RPL38 (Large ribosomal subunit protein eL38) in Gallus gallus

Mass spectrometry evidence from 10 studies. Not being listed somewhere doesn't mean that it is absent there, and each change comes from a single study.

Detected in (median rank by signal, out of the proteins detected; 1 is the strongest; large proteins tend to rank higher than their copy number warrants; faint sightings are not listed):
- chondrogenic micromass culture [no. 280 of 5900 (1 study)]
- brain [no. 390 of 6300 (1 study)]
- liver [no. 400 of 3300 (2 studies, 330 to 460)]
- midbrain [no. 550 of 5800 (1 study)]
- skeletal muscle [no. 360 of 1000 (1 study)]
- DT40 cells [no. 890 of 5100 (2 studies, 250 to 1500)]
- embryonic fibroblasts [no. 910 of 2300 (1 study)]
- breast muscle [no. 750 of 1300 (1 study)]
- bursa of Fabricius (Gallus gallus with Reticuloendotheliosis virus) [no. 2000 of 5600 (1 study)]

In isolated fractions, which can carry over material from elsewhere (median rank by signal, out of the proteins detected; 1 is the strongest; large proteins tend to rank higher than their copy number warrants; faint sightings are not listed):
- DT40 cells, chromatin [no. 890 of 4200 (1 study)]